# Slirp knockout versus wild type in mouse heart mitochondria

SLIRP is a small mitochondrial RNA-binding protein that forms a complex with LRPPRC and helps stabilise mitochondrial mRNAs and support their translation. Percoll-purified heart mitochondria from 12-week-old Slirp knockout mice were compared with those from wild-type C57BL/6N controls by label-free proteomics. Loss of SLIRP is known to reduce LRPPRC levels and mitochondrial mRNA levels.

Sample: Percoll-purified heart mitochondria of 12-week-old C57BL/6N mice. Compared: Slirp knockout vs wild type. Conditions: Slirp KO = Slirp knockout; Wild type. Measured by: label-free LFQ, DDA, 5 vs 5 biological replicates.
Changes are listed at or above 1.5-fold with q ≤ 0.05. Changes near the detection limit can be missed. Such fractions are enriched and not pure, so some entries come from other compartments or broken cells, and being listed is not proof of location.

Of 463 proteins compared, 1 was higher and 25 lower in “Slirp KO” than in “Wild type”.

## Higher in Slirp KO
  Mrps9	1.5×, 5/5 agree

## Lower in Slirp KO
  Ndufa11	1.8×, 5/5 agree
  Ndufa10	1.7×, 5/5 agree
  Ndufs1	1.7×, 5/5 agree
  Ndufb7	1.7×, 5/5 agree
  Ndufb10	1.6×, 5/5 agree
  Ndufs8	1.6×, 5/5 agree
  Ndufb11	1.6×, 5/5 agree
  Ndufa9	1.6×, 5/5 agree
  Ndufv1	1.6×, 5/5 agree
  Ndufa2	1.6×, 5/5 agree
  Ndufv2	1.6×, 5/5 agree
  Ndufs7	1.6×, 5/5 agree
  Ndufs6	1.6×, 5/5 agree
  Ndufs5	1.6×, 5/5 agree
  Ndufs2	1.6×, 5/5 agree
  Ndufb1	1.6×, 5/5 agree
  Ndufa13	1.6×, 5/5 agree
  Ndufa12	1.6×, 5/5 agree
  Ndufb5	1.6×, 5/5 agree
  Ndufb9	1.5×, 5/5 agree
  Ndufc2	1.5×, 5/5 agree
  Ndufa8	1.5×, 5/5 agree
  Ndufs3	1.5×, 5/5 agree
  Ndufa7	1.5×, 5/5 agree

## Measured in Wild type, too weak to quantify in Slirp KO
  Slirp	5/5 replicates

SLIRP was not detected in knockout mitochondria. Every other protein that fell belongs to respiratory complex I, with core and accessory subunits from both the matrix arm and the membrane arm dropping by a similar 1.5- to 1.8-fold. This points to a shortfall in the whole complex rather than in a single module. The one protein that rose is the small mitoribosomal subunit protein uS9m (Mrps9).